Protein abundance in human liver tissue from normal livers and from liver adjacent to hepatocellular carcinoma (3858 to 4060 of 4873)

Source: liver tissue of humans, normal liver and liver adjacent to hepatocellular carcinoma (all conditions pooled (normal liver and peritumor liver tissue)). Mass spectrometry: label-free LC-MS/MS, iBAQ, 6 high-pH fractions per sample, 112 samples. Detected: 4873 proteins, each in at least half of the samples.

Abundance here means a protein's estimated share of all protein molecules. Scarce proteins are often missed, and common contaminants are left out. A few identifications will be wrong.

Rank,Gene name,Protein id,Protein name,Abundance (ppm),Seen in
3858,TMEM87A,Q8NBN3,Transmembrane protein 87A,2,95/112
3859,DCTN4,Q9UJW0,Dynactin subunit 4,2,85/112
3860,IGFBP7,Q16270,Insulin-like growth factor-binding protein 7,2,75/112
3861,TRADD,Q15628,Tumor necrosis factor receptor type 1-associated DEATH domain protein,2,91/112
3862,OVCA2,Q8WZ82,Esterase OVCA2,2,76/112
3863,GLTPD2,A6NH11,Glycolipid transfer protein domain-containing protein 2,2,88/112
3864,MASP2,O00187,Mannan-binding lectin serine protease 2,2,99/112
3865,GRSF1,Q12849,G-rich sequence factor 1,2,93/112
3866,FNTB,P49356,Protein farnesyltransferase subunit beta,2,83/112
3867,DDX27,Q96GQ7,Probable ATP-dependent RNA helicase DDX27,2,100/112
3868,DIP2B,Q9P265,Disco-interacting protein 2 homolog B,2,110/112
3869,CCZ1/CCZ1B,P86791,Vacuolar fusion protein CCZ1 homolog,2,94/112
3870,ST3GAL1,Q11201,"CMP-N-acetylneuraminate-beta-galactosamide-alpha-2,3-sialyltransferase 1",2,95/112
3871,RRP1,P56182,Ribosomal RNA processing protein 1 homolog A,2,90/112
3872,ARFGAP3,Q9NP61,ADP-ribosylation factor GTPase-activating protein 3,2,80/112
3873,TMUB2,Q71RG4,Transmembrane and ubiquitin-like domain-containing protein 2,2,75/112
3874,LTBP4,Q8N2S1,Latent-transforming growth factor beta-binding protein 4,2,91/112
3875,LARP1,Q6PKG0,La-related protein 1,2,109/112
3876,MDP1,Q86V88,Magnesium-dependent phosphatase 1,2,57/112
3877,CSNK1D,P48730,Casein kinase I isoform delta,2,100/112
3878,XRN2,Q9H0D6,5'-3' exoribonuclease 2,2,108/112
3879,TBL1XR1,Q9BZK7,F-box-like/WD repeat-containing protein TBL1XR1,2,86/112
3880,PEX2,P28328,Peroxisome biogenesis factor 2,2,84/112
3881,PLCD1,P51178,"1-phosphatidylinositol 4,5-bisphosphate phosphodiesterase delta-1",2,101/112
3882,SPATS2L,Q9NUQ6,SPATS2-like protein,2,93/112
3883,DIPK2A,Q8NDZ4,Divergent protein kinase domain 2A,2,93/112
3884,AKT1S1,Q96B36,Proline-rich AKT1 substrate 1,2,82/112
3885,PLEKHA6,Q9Y2H5,Pleckstrin homology domain-containing family A member 6,2,105/112
3886,COG4,Q9H9E3,Conserved oligomeric Golgi complex subunit 4,2,107/112
3887,LAMA4,Q16363,Laminin subunit alpha-4,2,106/112
3888,PNPLA8,Q9NP80,Calcium-independent phospholipase A2-gamma,2,105/112
3889,TOMM40L,Q969M1,Mitochondrial import receptor subunit TOM40B,2,82/112
3890,SMAD4,Q13485,Mothers against decapentaplegic homolog 4,2,88/112
3891,UBL4A,P11441,Ubiquitin-like protein 4A,2,61/112
3892,ACOT7,O00154,Cytosolic acyl coenzyme A thioester hydrolase,1.9,85/112
3893,MYO5B,Q9ULV0,Unconventional myosin-Vb,1.9,111/112
3894,NAT10,Q9H0A0,RNA cytidine acetyltransferase,1.9,108/112
3895,PCDH1,Q08174,Protocadherin-1,1.9,94/112
3896,GGT7,Q9UJ14,Glutathione hydrolase 7,1.9,102/112
3897,QRICH1,Q2TAL8,Transcriptional regulator QRICH1,1.9,93/112
3898,EIF4E2,O60573,Eukaryotic translation initiation factor 4E type 2,1.9,83/112
3899,CNNM3,Q8NE01,Metal transporter CNNM3,1.9,102/112
3900,PLSCR3,Q9NRY6,Phospholipid scramblase 3,1.9,71/112
3901,SMYD5,Q6GMV2,Protein-lysine N-trimethyltransferase SMYD5,1.9,86/112
3902,SCRN3,Q0VDG4,Secernin-3,1.9,84/112
3903,ATP2B2,Q01814,Plasma membrane calcium-transporting ATPase 2,1.9,108/112
3904,EML3,Q32P44,Echinoderm microtubule-associated protein-like 3,1.9,109/112
3905,ANKRD44,Q8N8A2,Serine/threonine-protein phosphatase 6 regulatory ankyrin repeat subunit B,1.9,95/112
3906,IRF9,Q00978,Interferon regulatory factor 9,1.9,82/112
3907,CAMK2B,Q13554,Calcium/calmodulin-dependent protein kinase type II subunit beta,1.9,105/112
3908,GIPC2,Q8TF65,PDZ domain-containing protein GIPC2,1.9,76/112
3909,HS2ST1,Q7LGA3,Heparan sulfate 2-O-sulfotransferase 1,1.9,79/112
3910,PRPF40A,O75400,Pre-mRNA-processing factor 40 homolog A,1.9,102/112
3911,SON,P18583,Protein SON,1.9,108/112
3912,BET1L,Q9NYM9,BET1-like protein,1.9,57/112
3913,POLR2G,P62487,DNA-directed RNA polymerase II subunit RPB7,1.9,83/112
3914,UNC93B1,Q9H1C4,Protein unc-93 homolog B1,1.9,82/112
3915,EXOC1,Q9NV70,Exocyst complex component 1,1.9,108/112
3916,CALCOCO2,Q13137,Calcium-binding and coiled-coil domain-containing protein 2,1.9,94/112
3917,LPA,P08519,Apolipoprotein(a),1.9,100/112
3918,TXNDC15,Q96J42,Thioredoxin domain-containing protein 15,1.9,79/112
3919,NCKIPSD,Q9NZQ3,NCK-interacting protein with SH3 domain,1.9,104/112
3920,ELAC2,Q9BQ52,Zinc phosphodiesterase ELAC protein 2,1.9,101/112
3921,ARMC8,Q8IUR7,Armadillo repeat-containing protein 8,1.9,104/112
3922,ARHGAP17,Q68EM7,Rho GTPase-activating protein 17,1.9,95/112
3923,PLBD1,Q6P4A8,Phospholipase B-like 1,1.9,84/112
3924,VPS51,Q9UID3,Vacuolar protein sorting-associated protein 51 homolog,1.9,97/112
3925,SLC40A1,Q9NP59,Ferroportin,1.9,68/112
3926,IMPACT,Q9P2X3,Protein IMPACT,1.9,85/112
3927,DDX3Y,O15523,ATP-dependent RNA helicase DDX3Y,1.9,78/112
3928,SERPINA5,P05154,Plasma serine protease inhibitor,1.9,89/112
3929,SCFD2,Q8WU76,Sec1 family domain-containing protein 2,1.9,99/112
3930,NDUFAF2,Q8N183,NADH dehydrogenase [ubiquinone] 1 alpha subcomplex assembly factor 2,1.9,61/112
3931,PROCR,Q9UNN8,Endothelial protein C receptor,1.9,63/112
3932,IFT27,Q9BW83,Intraflagellar transport protein 27 homolog,1.8,74/112
3933,MFSD8,Q8NHS3,Major facilitator superfamily domain-containing protein 8,1.8,90/112
3934,EXOC8,Q8IYI6,Exocyst complex component 8,1.8,100/112
3935,B4GALT1,P15291,"Beta-1,4-galactosyltransferase 1",1.8,82/112
3936,MCAT,Q8IVS2,"Malonyl-CoA-acyl carrier protein transacylase, mitochondrial",1.8,84/112
3937,WDR12,Q9GZL7,Ribosome biogenesis protein WDR12,1.8,91/112
3938,PARS2,Q7L3T8,"Probable proline--tRNA ligase, mitochondrial",1.8,90/112
3939,DTNB,O60941,Dystrobrevin beta,1.8,107/112
3940,CAP2,P40123,Adenylyl cyclase-associated protein 2,1.8,87/112
3941,USP24,Q9UPU5,Ubiquitin carboxyl-terminal hydrolase 24,1.8,112/112
3942,THYN1,Q9P016,Thymocyte nuclear protein 1,1.8,69/112
3943,MRC2,Q9UBG0,C-type mannose receptor 2,1.8,93/112
3944,CCDC93,Q567U6,Coiled-coil domain-containing protein 93,1.8,97/112
3945,ANKRD28,O15084,Serine/threonine-protein phosphatase 6 regulatory ankyrin repeat subunit A,1.8,102/112
3946,GLA,P06280,Alpha-galactosidase A,1.8,95/112
3947,ASPSCR1,Q9BZE9,Tether containing UBX domain for GLUT4,1.8,101/112
3948,ANKZF1,Q9H8Y5,tRNA endonuclease ANKZF1,1.8,68/112
3949,UQCC4,Q4G0I0,Ubiquinol-cytochrome c reductase complex assembly factor 4,1.8,63/112
3950,ITGA2,P17301,Integrin alpha-2,1.8,80/112
3951,SERPINA10,Q9UK55,Protein Z-dependent protease inhibitor,1.8,95/112
3952,THOC6,Q86W42,THO complex subunit 6,1.8,99/112
3953,MRPL22,Q9NWU5,Large ribosomal subunit protein uL22m,1.8,80/112
3954,EXOSC9,Q06265,Exosome complex component RRP45,1.8,90/112
3955,GGA1,Q9UJY5,ADP-ribosylation factor-binding protein GGA1,1.8,87/112
3956,CIRBP,Q14011,Cold-inducible RNA-binding protein,1.8,70/112
3957,MRPL47,Q9HD33,Large ribosomal subunit protein uL29m,1.8,76/112
3958,CEMIP2,Q9UHN6,Cell surface hyaluronidase CEMIP2,1.8,109/112
3959,MTMR9,Q96QG7,Myotubularin-related protein 9,1.8,80/112
3960,SRRM1,Q8IYB3,Serine/arginine repetitive matrix protein 1,1.8,86/112
3961,HNRNPLL,Q8WVV9,Heterogeneous nuclear ribonucleoprotein L-like,1.8,101/112
3962,NDRG3,Q9UGV2,Protein NDRG3,1.8,76/112
3963,SLC35C1,Q96A29,GDP-fucose transporter 1,1.8,71/112
3964,GXYLT1,Q4G148,Glucoside xylosyltransferase 1,1.8,84/112
3965,CPNE2,Q96FN4,Copine-2,1.8,92/112
3966,SPHK2,Q9NRA0,Sphingosine kinase 2,1.8,95/112
3967,PRKAB1,Q9Y478,5'-AMP-activated protein kinase subunit beta-1,1.8,76/112
3968,BAG5,Q9UL15,BAG family molecular chaperone regulator 5,1.8,92/112
3969,SEPTIN4,O43236,Septin-4,1.8,79/112
3970,LCP2,Q13094,Lymphocyte cytosolic protein 2,1.8,95/112
3971,ITFG1,Q8TB96,T-cell immunomodulatory protein,1.8,87/112
3972,GBP4,Q96PP9,Guanylate-binding protein 4,1.8,81/112
3973,PSMG3,Q9BT73,Proteasome assembly chaperone 3,1.7,62/112
3974,CD2BP2,O95400,CD2 antigen cytoplasmic tail-binding protein 2,1.7,87/112
3975,UBE2V2,Q15819,Ubiquitin-conjugating enzyme E2 variant 2,1.7,67/112
3976,BLOC1S1,P78537,Biogenesis of lysosome-related organelles complex 1 subunit 1,1.7,63/112
3977,TMEM147,Q9BVK8,BOS complex subunit TMEM147,1.7,72/112
3978,TRAPPC13,A5PLN9,Trafficking protein particle complex subunit 13,1.7,85/112
3979,FOLH1/FOLH1B,Q04609,Glutamate carboxypeptidase 2,1.7,97/112
3980,NES,P48681,Nestin,1.7,103/112
3981,LSM12,Q3MHD2,Protein LSM12,1.7,63/112
3982,GCH1,P30793,GTP cyclohydrolase 1,1.7,80/112
3983,C1orf50,Q9BV19,Uncharacterized protein C1orf50,1.7,69/112
3984,ARHGEF5,Q12774,Rho guanine nucleotide exchange factor 5,1.7,67/112
3985,SCYL2,Q6P3W7,SCY1-like protein 2,1.7,109/112
3986,ISCA2,Q86U28,"Iron-sulfur cluster assembly 2 homolog, mitochondrial",1.7,81/112
3987,LNPEP,Q9UIQ6,Leucyl-cystinyl aminopeptidase,1.7,101/112
3988,PIN4,Q9Y237,Peptidyl-prolyl cis-trans isomerase NIMA-interacting 4,1.7,67/112
3989,SLC2A9,Q9NRM0,"Solute carrier family 2, facilitated glucose transporter member 9",1.7,77/112
3990,TGOLN2,O43493,Trans-Golgi network integral membrane protein 2,1.7,87/112
3991,HVCN1,Q96D96,Voltage-gated hydrogen channel 1,1.7,66/112
3992,PFKP,Q01813,"ATP-dependent 6-phosphofructokinase, platelet type",1.7,101/112
3993,PUS1,Q9Y606,Pseudouridylate synthase 1 homolog,1.7,93/112
3994,MINDY1,Q8N5J2,Ubiquitin carboxyl-terminal hydrolase MINDY-1,1.7,78/112
3995,ITGA2B,P08514,Integrin alpha-IIb,1.7,87/112
3996,FAM151A,Q8WW52,Protein FAM151A,1.7,70/112
3997,TFCP2,Q12800,Alpha-globin transcription factor CP2,1.7,87/112
3998,CLEC1B,Q9P126,C-type lectin domain family 1 member B,1.7,67/112
3999,CPSF1,Q10570,Cleavage and polyadenylation specificity factor subunit 1,1.7,106/112
4000,SLC41A3,Q96GZ6,Solute carrier family 41 member 3,1.7,75/112
4001,PGP,A6NDG6,Glycerol-3-phosphate phosphatase,1.7,82/112
4002,CPSF3,Q9UKF6,Cleavage and polyadenylation specificity factor subunit 3,1.7,98/112
4003,RINT1,Q6NUQ1,RAD50-interacting protein 1,1.7,103/112
4004,MOB2,Q70IA6,MOB kinase activator 2,1.7,57/112
4005,TBCE,Q15813,Tubulin-specific chaperone E,1.7,99/112
4006,ZNF787,Q6DD87,Zinc finger protein 787,1.7,80/112
4007,STX17,P56962,Syntaxin-17,1.7,72/112
4008,CD180,Q99467,CD180 antigen,1.7,85/112
4009,STRN3,Q13033,Striatin-3,1.6,103/112
4010,SHOC2,Q9UQ13,Leucine-rich repeat protein SHOC-2,1.6,103/112
4011,PDK3,Q15120,"[Pyruvate dehydrogenase (acetyl-transferring)] kinase isozyme 3, mitochondrial",1.6,95/112
4012,HFE,Q30201,Hereditary hemochromatosis protein,1.6,73/112
4013,PPP1R2/PPP1R2B,P41236,Protein phosphatase inhibitor 2,1.6,60/112
4014,PRKAR2B,P31323,cAMP-dependent protein kinase type II-beta regulatory subunit,1.6,97/112
4015,SH3GLB2,Q9NR46,Endophilin-B2,1.6,80/112
4016,SMARCA2,P51531,SWI/SNF-related matrix-associated actin-dependent regulator of chromatin subfamily A member 2,1.6,102/112
4017,OSBPL9,Q96SU4,Oxysterol-binding protein-related protein 9,1.6,92/112
4018,RTN2,O75298,Reticulon-2,1.6,76/112
4019,PIK3C3,Q8NEB9,Phosphatidylinositol 3-kinase catalytic subunit type 3,1.6,104/112
4020,GUCY1B1,Q02153,Guanylate cyclase soluble subunit beta-1,1.6,102/112
4021,SART1,O43290,U4/U6.U5 tri-snRNP-associated protein 1,1.6,101/112
4022,BSCL2,Q96G97,Seipin,1.6,71/112
4023,TNFAIP2,Q03169,Tumor necrosis factor alpha-induced protein 2,1.6,89/112
4024,PID1,Q7Z2X4,"PTB-containing, cubilin and LRP1-interacting protein",1.6,69/112
4025,JAK1,P23458,Tyrosine-protein kinase JAK1,1.6,107/112
4026,PTDSS2,Q9BVG9,Phosphatidylserine synthase 2,1.6,76/112
4027,APOBEC3F,Q8IUX4,DNA dC->dU-editing enzyme APOBEC-3F,1.6,85/112
4028,ANG,P03950,Angiogenin,1.6,62/112
4029,PRP4K,Q13523,Serine/threonine-protein kinase PRP4 homolog,1.6,110/112
4030,MTMR12,Q9C0I1,Myotubularin-related protein 12,1.6,102/112
4031,PCOLCE,Q15113,Procollagen C-endopeptidase enhancer 1,1.6,79/112
4032,COG5,Q9UP83,Conserved oligomeric Golgi complex subunit 5,1.6,77/112
4033,FBXL8,Q96CD0,F-box/LRR-repeat protein 8,1.6,74/112
4034,PIR,O00625,Pirin,1.6,66/112
4035,CYP2S1,Q96SQ9,Cytochrome P450 2S1,1.6,89/112
4036,RAB23,Q9ULC3,Ras-related protein Rab-23,1.6,58/112
4037,NGEF,Q8N5V2,Ephexin-1,1.6,107/112
4038,MINPP1,Q9UNW1,Multiple inositol polyphosphate phosphatase 1,1.6,94/112
4039,MTA2,O94776,Metastasis-associated protein MTA2,1.6,96/112
4040,EIF2AK2,P19525,"Interferon-induced, double-stranded RNA-activated protein kinase",1.6,78/112
4041,CDK11B,P21127,Cyclin-dependent kinase 11B,1.6,100/112
4042,TRAPPC12,Q8WVT3,Trafficking protein particle complex subunit 12,1.6,94/112
4043,CCDC50,Q8IVM0,Coiled-coil domain-containing protein 50,1.6,81/112
4044,MRPS16,Q9Y3D3,Small ribosomal subunit protein bS16m,1.6,57/112
4045,PPAT,Q06203,Amidophosphoribosyltransferase,1.6,93/112
4046,CHN2,P52757,Beta-chimaerin,1.6,87/112
4047,CLIP1,P30622,CAP-Gly domain-containing linker protein 1,1.5,103/112
4048,TUBGCP3,Q96CW5,Gamma-tubulin complex component 3,1.5,107/112
4049,NEDD4,P46934,E3 ubiquitin-protein ligase NEDD4,1.5,99/112
4050,CASP4,P49662,Caspase-4,1.5,74/112
4051,TMEM165,Q9HC07,Putative divalent cation/proton antiporter TMEM165,1.5,62/112
4052,LPCAT1,Q8NF37,Lysophosphatidylcholine acyltransferase 1,1.5,78/112
4053,PPID,Q08752,Peptidyl-prolyl cis-trans isomerase D,1.5,83/112
4054,DHX16,O60231,Pre-mRNA-splicing factor ATP-dependent RNA helicase DHX16,1.5,92/112
4055,ZFYVE21,Q9BQ24,Zinc finger FYVE domain-containing protein 21,1.5,65/112
4056,IFIT5,Q13325,Interferon-induced protein with tetratricopeptide repeats 5,1.5,71/112
4057,CROCC,Q5TZA2,Rootletin,1.5,95/112
4058,ATP2C1,P98194,Calcium-transporting ATPase type 2C member 1,1.5,102/112
4059,YY1,P25490,Transcriptional repressor protein YY1,1.5,64/112
4060,LCAT,P04180,Phosphatidylcholine-sterol acyltransferase,1.5,93/112